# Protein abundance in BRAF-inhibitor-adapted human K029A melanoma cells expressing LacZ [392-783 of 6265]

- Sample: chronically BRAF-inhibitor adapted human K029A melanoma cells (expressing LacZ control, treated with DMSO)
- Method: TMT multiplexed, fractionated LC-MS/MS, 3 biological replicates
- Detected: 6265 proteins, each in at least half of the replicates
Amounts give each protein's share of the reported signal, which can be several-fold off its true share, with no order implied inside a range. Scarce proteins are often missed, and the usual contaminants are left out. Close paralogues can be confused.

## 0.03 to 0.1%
- A0A0B4J269 (Melanocyte-stimulating hormone receptor)
- ABCF1
- ACACA
- ACADVL
- ACAT1
- ACSL3
- ADD3
- AFG2A
- AIMP2
- AIP
- AKAP9
- ALDH18A1
- ALDH9A1
- ANKHD1
- ANXA2
- AP1G1
- AP2A1
- AP3B1
- AP3D1
- ARFGEF1
- ARHGEF1
- ARHGEF2
- ATP5F1A
- ATP5F1B
- ATP5PB
- ATP5PD
- ATRX
- ATXN10
- ATXN2
- BCAS2
- BIRC6
- BOLA3
- BZW1
- BZW2
- C1QBP
- CAMSAP2
- CAPZA1
- CBX5
- CC2D1A
- CCDC12
- CCDC124
- CCDC86
- CCT6A
- CDV3
- CEMIP2
- CENPF
- CFL2
- CHAMP1
- CHMP4B
- CHMP5
- CISD1
- CLASP1
- CLIC1
- CLIC4
- CLINT1
- CLIP1
- CNDP2
- CNOT1
- CNP
- COPG1
- COPG2
- CPSF1
- CRK
- CRTAP
- CS
- CSPG4
- CTNNA1
- CTPS1
- CUL4A
- CYRIB
- DARS1
- DCPS
- DCTN1
- DCTN2
- DDB1
- DDX18
- DDX23
- DDX24
- DDX39B
- DENR
- DHFR
- DHX15
- DHX29
- DHX30
- DIS3
- DNAJB11
- DNMBP
- DPP3
- DPYSL3
- DRG1
- DSTN
- DYNC1LI1
- ECHS1
- EEF1A2
- EEF1D
- EFHD2
- EIF2A
- EIF2AK2
- EIF2S2
- EIF2S3
- EIF3C
- EIF3D
- EIF3G
- EIF3I
- EIF4A3
- EIF4G2
- EIF4G3
- EIF5
- EIF6
- EMG1
- ENSA
- EPS15L1
- ERH
- ETFB
- EXOC1
- EXOSC10
- EXOSC7
- EZR
- FANCD2
- FANCI
- FARSB
- FH
- FLII
- FMC1
- FRG1
- FSCN1
- FXR1
- GAPVD1
- GDI2
- GFM1
- GIGYF2
- GLYR1
- GNL3
- GOLGA3
- GOLGA4
- GPD2
- GSN
- GSR
- GTF2I
- GTF3C1
- GTPBP4
- H1-2
- H1-4
- H3-4
- H3BN98 (40S ribosomal protein S15a)
- HARS1
- HAUS6
- HCCS
- HCFC1
- HDGFL2
- HDLBP
- HIP1
- HMCES
- HMGA1
- HMGB2
- HMGN1
- HMGN2
- HMMR
- HNRNPC
- HNRNPDL
- HSPA5
- HUWE1
- IARS2
- IGF2BP2
- IKBIP
- ILF3
- ILK
- IPO7
- IQGAP3
- ITGB1
- ITPR3
- KDM1A
- KDM3B
- KIF14
- KIF15
- KMT2A
- KPNA2
- KRT8
- LAMC1
- LAP3
- LARP1
- LAS1L
- LDHA
- LIG1
- LIMA1
- LMAN1
- LMNB2
- LTN1
- LTV1
- LUZP1
- LYAR
- MAP1B
- MAT2A
- MCAM
- MCM4
- MCM5
- MDH1
- MDN1
- MED12
- MIA2
- MIA3
- MPHOSPH10
- MRPS30
- MT1G
- MTA2
- MTAP
- MYO1C
- MYO9B
- NAP1L4
- NAPA
- NARS1
- NASP
- NCAPD3
- NCAPG
- NCSTN
- NDUFS1
- NOC2L
- NOL8
- NONO
- NQO1
- NSD2
- NUFIP2
- NUP133
- NUP155
- NUP160
- NUP188
- NUP50
- NUP54
- OGT
- PABPC4
- PAK2
- PARK7
- PAWR
- PCM1
- PDCD6IP
- PEBP1
- PFKM
- PFN1
- PHF3
- PHIP
- PLAA
- PLIN3
- POLA1
- POLR1A
- POLR3A
- PPA1
- PPID
- PPIE
- PPP1CA
- PPP1R12A
- PPP2R1A
- PPP2R2A
- PRDX6
- PREP
- PRKCD
- PRKCSH
- PRMT1
- PRMT5
- PRRC2A
- PRRC2B
- PSMA1
- PSMA5
- PSMA6
- PSMD4
- PSME3IP1
- PSME4
- PSPC1
- PTBP1
- PTPA
- PTPN23
- QARS1
- QSOX2
- RAB10
- RAB14
- RAB1A
- RAD18
- RAD50
- RAN
- RB1
- RBM14
- RBM26
- RBM39
- RBMS1
- RNF40
- RNMT
- RPA1
- RPAP3
- RPL12
- RPL13
- RPL4
- RPS15
- RPS16
- RPS25
- RPS3
- RPS3A
- RPS7
- RPS9
- RRM1
- RSL1D1
- RTCB
- RUVBL1
- SACS
- SAE1
- SAFB
- SAMM50
- SCRIB
- SEC31A
- SERBP1
- SET
- SF3A2
- SH3KBP1
- SKP1
- SLC25A4
- SLK
- SLTM
- SMARCA4
- SMARCA5
- SMARCD1
- SMARCE1
- SMC3
- SMU1
- SPAG7
- SPANXB1
- SRP54
- SRPRA
- SRPRB
- SRRM2
- SSRP1
- ST13
- STAG2
- STOML2
- STRN
- SUCLG1
- SUCLG2
- SUPT5H
- SYMPK
- TACC3
- TARDBP
- TBCE
- TBL3
- TCEA1
- TCERG1
- THOC2
- TIMELESS
- TIMM44
- TJP2
- TKFC
- TMEM263
- TMOD3
- TNC
- TNPO1
- TNPO3
- TOR1AIP1
- TP53BP1
- TPX2
- TRIM24
- TRIP4
- TSR1
- TUBB6
- TWF1
- TXLNA
- UACA
- UAP1
- UBA6
- UBR5
- UFM1
- UPF1
- UQCRC2
- URB1
- USO1
- USP24
- USP9X
- UTP15
- VAT1
- VDAC1
- VPS26A
- WAPL
- WDR1
- WDR12
- WDR43
- WDR46
- WDR70
- WDR75
- WNK1
- XPNPEP1
- XPO5
- XPO7
- YARS1
- YWHAG
- ZC3HC1
- ZNF638
- ZYX